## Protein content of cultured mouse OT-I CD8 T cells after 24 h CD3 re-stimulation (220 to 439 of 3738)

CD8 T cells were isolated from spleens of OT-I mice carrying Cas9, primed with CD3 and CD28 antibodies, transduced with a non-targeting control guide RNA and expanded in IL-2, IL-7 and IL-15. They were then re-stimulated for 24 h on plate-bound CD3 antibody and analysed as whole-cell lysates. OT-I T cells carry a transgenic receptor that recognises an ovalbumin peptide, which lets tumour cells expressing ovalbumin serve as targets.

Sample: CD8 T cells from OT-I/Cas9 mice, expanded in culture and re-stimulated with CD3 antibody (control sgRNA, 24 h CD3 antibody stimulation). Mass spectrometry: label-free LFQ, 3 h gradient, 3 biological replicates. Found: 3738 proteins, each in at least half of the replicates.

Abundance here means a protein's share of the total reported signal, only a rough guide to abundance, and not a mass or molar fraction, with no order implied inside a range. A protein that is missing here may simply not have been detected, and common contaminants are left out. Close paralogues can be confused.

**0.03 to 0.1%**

| gene | description |
| --- | --- |
| Aars1 | Alanine--tRNA ligase, cytoplasmic |
| Aco2 | Aconitate hydratase, mitochondrial |
| Actr2 | Actin-related protein 2 |
| Actr3 | Actin-related protein 3 |
| Aimp1 | Aminoacyl tRNA synthase complex-interacting multifunctional protein 1 |
| Alyref | THO complex subunit 4 |
| Anp32b | Acidic leucine-rich nuclear phosphoprotein 32 family member B |
| Arhgef1 | Rho guanine nucleotide exchange factor 1 |
| Arpc1b | Actin-related protein 2/3 complex subunit 1B |
| Arpc5 | Actin-related protein 2/3 complex subunit 5 |
| Atic | Bifunctional purine biosynthesis protein ATIC |
| Atp1a1 | Sodium/potassium-transporting ATPase subunit alpha-1 |
| Atp2a2 | Sarcoplasmic/endoplasmic reticulum calcium ATPase 2 |
| Atp5po | ATP synthase peripheral stalk subunit OSCP, mitochondrial |
| B2m | Beta-2-microglobulin |
| Bcap31 | B-cell receptor-associated protein 31 |
| Bloc1s5 | Biogenesis of lysosome-related organelles complex 1 subunit 5 |
| Cacybp | Calcyclin-binding protein |
| Canx | Calnexin |
| Capg | Macrophage-capping protein |
| Caprin1 | Caprin-1 |
| Capza1 | F-actin-capping protein subunit alpha-1 |
| Capzb | F-actin-capping protein subunit beta |
| Cbx3 | Chromobox protein homolog 3 |
| Cct7 | T-complex protein 1 subunit eta |
| Cdc37 | Hsp90 co-chaperone Cdc37 |
| Cdc42 | Cell division control protein 42 homolog |
| Cdv3 | Protein CDV3 |
| Celf2 | CUGBP Elav-like family member 2 |
| Chd4 | Chromodomain-helicase-DNA-binding protein 4 |
| Clta | Clathrin light chain A |
| Cltc | Clathrin heavy chain 1 |
| Cndp2 | Cytosolic non-specific dipeptidase |
| Cnn2 | Calponin-2 |
| Coro1c | Coronin-1C |
| Cotl1 | Coactosin-like protein |
| Crip1 | Cysteine-rich protein 1 |
| Cse1l | Exportin-2 |
| Dbi | Acyl-CoA-binding protein |
| Dbnl | Drebrin-like protein |
| Ddx39b | Spliceosome RNA helicase Ddx39b |
| Ddx3x/D1Pas1 | ATP-dependent RNA helicase DDX3X |
| Dhx9 | ATP-dependent RNA helicase A |
| Dnaja1 | DnaJ homolog subfamily A member 1 |
| Dpysl2 | Dihydropyrimidinase-related protein 2 |
| Eef1b | Elongation factor 1-beta |
| Eif2s1 | Eukaryotic translation initiation factor 2 subunit 1 |
| Eif2s2 | Eukaryotic translation initiation factor 2 subunit 2 |
| Eif2s3x | Eukaryotic translation initiation factor 2 subunit 3, X-linked |
| Eif3c | Eukaryotic translation initiation factor 3 subunit C |
| Eif3d | Eukaryotic translation initiation factor 3 subunit D |
| Eif3g | Eukaryotic translation initiation factor 3 subunit G |
| Eif4b | Eukaryotic translation initiation factor 4B |
| Eif4g1 | Eukaryotic translation initiation factor 4 gamma 1 |
| Eif4h | Eukaryotic translation initiation factor 4H |
| Elavl1 | ELAV-like protein 1 |
| Erh | Enhancer of rudimentary homolog |
| Ero1a | ERO1-like protein alpha |
| Esyt1 | Extended synaptotagmin-1 |
| Fabp5 | Fatty acid-binding protein 5 |
| Fam107b | Protein FAM107B |
| Fen1 | Flap endonuclease 1 |
| Fkbp1a | Peptidyl-prolyl cis-trans isomerase FKBP1A |
| Fkbp3 | Peptidyl-prolyl cis-trans isomerase FKBP3 |
| Fkbp4 | Peptidyl-prolyl cis-trans isomerase FKBP4 |
| Flii | Protein flightless-1 homolog |
| Flna | Filamin-A |
| Fmnl1 | Formin-like protein 1 |
| Fubp1 | Far upstream element-binding protein 1 |
| G3bp1 | Ras GTPase-activating protein-binding protein 1 |
| Gart | Trifunctional purine biosynthetic protein adenosine-3 |
| Gdi2 | Rab GDP dissociation inhibitor beta |
| Glud1 | Glutamate dehydrogenase 1, mitochondrial |
| Got2 | Aspartate aminotransferase, mitochondrial |
| Grap2 | GRB2-related adaptor protein 2 |
| Gvin1 | Interferon-induced very large GTPase 1 |
| Gzme | Granzyme E |
| H2-D1/H2-L | H-2 class I histocompatibility antigen, D-B alpha chain |
| H2-K1 | H-2 class I histocompatibility antigen, K-B alpha chain |
| H2az2/H2az1 | Histone H2A.V |
| H2bc7/Hist1h2bp/H2bc1 | Histone H2B type 1-F/J/L |
| Hdgf | Hepatoma-derived growth factor |
| Hdlbp | Vigilin |
| Hk2 | Hexokinase-2 |
| Hnrnph1 | Heterogeneous nuclear ribonucleoprotein H |
| Hp1bp3 | Heterochromatin protein 1-binding protein 3 |
| Hsph1 | Heat shock protein 105 kDa |
| Hyou1 | Hypoxia up-regulated protein 1 |
| Il2ra | Interleukin-2 receptor subunit alpha |
| Immt | MICOS complex subunit Mic60 |
| Impdh2 | Inosine-5'-monophosphate dehydrogenase 2 |
| Itgb2 | Integrin beta-2 |
| Kars1 | Lysine--tRNA ligase |
| Khdrbs1 | KH domain-containing, RNA-binding, signal transduction-associated protein 1 |
| Lasp1 | LIM and SH3 domain protein 1 |
| Lbr | Delta(14)-sterol reductase LBR |
| Lrrc59 | Leucine-rich repeat-containing protein 59 |
| Macroh2a1 | Core histone macro-H2A.1 |
| Manf | Mesencephalic astrocyte-derived neurotrophic factor |
| Map4 | Microtubule-associated protein 4 |
| Mat2a | S-adenosylmethionine synthase isoform type-2 |
| Matr3 | Matrin-3 |
| Mcm2 | DNA replication licensing factor MCM2 |
| Mcm3 | DNA replication licensing factor MCM3 |
| Mcm4 | DNA replication licensing factor MCM4 |
| Mcm6 | DNA replication licensing factor MCM6 |
| Mdh1 | Malate dehydrogenase, cytoplasmic |
| Mki67 | Proliferation marker protein Ki-67 |
| Mthfd1 | C-1-tetrahydrofolate synthase, cytoplasmic |
| Mthfd1l | Monofunctional C1-tetrahydrofolate synthase, mitochondrial |
| Mtpn | Myotrophin |
| Myo1g | Unconventional myosin-Ig |
| Naca | Nascent polypeptide-associated complex subunit alpha, muscle-specific form |
| Nherf1 | Na(+)/H(+) exchange regulatory cofactor NHE-RF1 |
| Nolc1 | Nucleolar and coiled-body phosphoprotein 1 |
| Nop2 | 28S rRNA (cytosine-C(5))-methyltransferase |
| Nop56 | Nucleolar protein 56 |
| Nop58 | Nucleolar protein 58 |
| Nsfl1c | NSFL1 cofactor p47 |
| Nsun2 | RNA cytosine C(5)-methyltransferase NSUN2 |
| Nucb1 | Nucleobindin-1 |
| Nudc | Nuclear migration protein nudC |
| Nup85 | Nuclear pore complex protein Nup85 |
| Pcbp2/Pcbp3 | Poly(rC)-binding protein 2 |
| Pcna | Proliferating cell nuclear antigen |
| Pdia6 | Protein disulfide-isomerase A6 |
| Pfkp | ATP-dependent 6-phosphofructokinase, platelet type |
| Phb1 | Prohibitin 1 |
| Phb2 | Prohibitin-2 |
| Ppa1 | Inorganic pyrophosphatase |
| Ppid | Peptidyl-prolyl cis-trans isomerase D |
| Ppp1r12a | Protein phosphatase 1 regulatory subunit 12A |
| Ppp2r1a | Serine/threonine-protein phosphatase 2A 65 kDa regulatory subunit A alpha isoform |
| Prep | Prolyl endopeptidase |
| Prf1 | Perforin-1 |
| Prrc2c | Protein PRRC2C |
| Psma1 | Proteasome subunit alpha type-1 |
| Psma2 | Proteasome subunit alpha type-2 |
| Psma7 | Proteasome subunit alpha type-7 |
| Psmc3 | 26S proteasome regulatory subunit 6A |
| Psmd2 | 26S proteasome non-ATPase regulatory subunit 2 |
| Psme2 | Proteasome activator complex subunit 2 |
| Ptges3 | Prostaglandin E synthase 3 |
| Raly | RNA-binding protein Raly |
| Ranbp2 | E3 SUMO-protein ligase RanBP2 |
| Rars1 | Arginine--tRNA ligase, cytoplasmic |
| Rbbp7 | Histone-binding protein RBBP7 |
| Rbm14 | RNA-binding protein 14 |
| Rbm3 | RNA-binding protein 3 |
| Rhoa | Transforming protein RhoA |
| Rpl36 | Large ribosomal subunit protein eL36 |
| Rpl37a | Large ribosomal subunit protein eL43 |
| Rpl38 | Large ribosomal subunit protein eL38 |
| Rplp0 | Large ribosomal subunit protein uL10 |
| Rpn1 | Dolichyl-diphosphooligosaccharide--protein glycosyltransferase subunit 1 |
| Rps10 | Small ribosomal subunit protein eS10 |
| Rps15 | Small ribosomal subunit protein uS19 |
| Rps24 | Small ribosomal subunit protein eS24 |
| Rps26 | Small ribosomal subunit protein eS26 |
| Rps27 | Small ribosomal subunit protein eS27 |
| Rps29 | Small ribosomal subunit protein uS14 |
| Rrbp1 | Ribosome-binding protein 1 |
| Rsl1d1 | Ribosomal L1 domain-containing protein 1 |
| Rtcb | RNA-splicing ligase RtcB homolog |
| Ruvbl2 | RuvB-like 2 |
| S100a10 | Protein S100-A10 |
| S100a11 | Protein S100-A11 |
| S100a4 | Protein S100-A4 |
| Septin1 | Septin-1 |
| Septin11 | Septin-11 |
| Septin9 | Septin-9 |
| Set | Protein SET |
| Sf1 | Splicing factor 1 |
| Sf3b1 | Splicing factor 3B subunit 1 |
| Shmt2 | Serine hydroxymethyltransferase, mitochondrial |
| Smc1a | Structural maintenance of chromosomes protein 1A |
| Smc2 | Structural maintenance of chromosomes protein 2 |
| Smc3 | Structural maintenance of chromosomes protein 3 |
| Snrnp70 | U1 small nuclear ribonucleoprotein 70 kDa |
| Snrpb/Snrpn | Small nuclear ribonucleoprotein-associated protein B |
| Snrpd2 | Small nuclear ribonucleoprotein Sm D2 |
| Snu13 | NHP2-like protein 1 |
| Sptan1 | Spectrin alpha chain, non-erythrocytic 1 |
| Srrm2 | Serine/arginine repetitive matrix protein 2 |
| Srrt | Serrate RNA effector molecule homolog |
| Srsf1 | Serine/arginine-rich splicing factor 1 |
| Srsf2 | Serine/arginine-rich splicing factor 2 |
| Srsf3 | Serine/arginine-rich splicing factor 3 |
| Srsf6 | Serine/arginine-rich splicing factor 6 |
| Stat1 | Signal transducer and activator of transcription 1 |
| Supt16h | FACT complex subunit SPT16 |
| Syne3 | Nesprin-3 |
| Taldo1 | Transaldolase |
| Tapbp | Tapasin |
| Tardbp | TAR DNA-binding protein 43 |
| Tcof1 | Treacle protein |
| Tcp1 | T-complex protein 1 subunit alpha |
| Tes | Testin |
| Thrap3 | Thyroid hormone receptor-associated protein 3 |
| Tmpo | Lamina-associated polypeptide 2, isoforms beta/delta/epsilon/gamma |
| Tnfrsf9 | Tumor necrosis factor receptor superfamily member 9 |
| Top1 | DNA topoisomerase 1 |
| Top2b | DNA topoisomerase 2-beta |
| Trim28 | Transcription intermediary factor 1-beta |
| Tufm | Elongation factor Tu, mitochondrial |
| U2af1 | Splicing factor U2AF 35 kDa subunit |
| U2af2 | Splicing factor U2AF 65 kDa subunit |
| Uba1 | Ubiquitin-like modifier-activating enzyme 1 |
| Uba52 | Ubiquitin-ribosomal protein eL40 fusion protein |
| Ubap2l | Ubiquitin-associated protein 2-like |
| Ube2l3 | Ubiquitin-conjugating enzyme E2 L3 |
| Ubtf | Nucleolar transcription factor 1 |
| Vars1 | Valine--tRNA ligase |
| Vasp | Vasodilator-stimulated phosphoprotein |
| Vdac1 | Non-selective voltage-gated ion channel VDAC1 |
| Wdr1 | WD repeat-containing protein 1 |
| Ywhae | 14-3-3 protein epsilon |
| Ywhag | 14-3-3 protein gamma |
| Ywhah | 14-3-3 protein eta |
| Ywhaq | 14-3-3 protein theta |